## Tubulin alpha-B chain (tba-2), Neurospora crassa

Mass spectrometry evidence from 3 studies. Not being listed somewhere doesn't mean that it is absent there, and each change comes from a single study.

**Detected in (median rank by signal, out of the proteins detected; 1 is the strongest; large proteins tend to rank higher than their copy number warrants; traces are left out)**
cultured cells; no. 160 of 3200 (2 studies, 85 to 240)
conidia; no. 250 of 3600 (1 study)
mycelium; no. 290 of 3600 (1 study)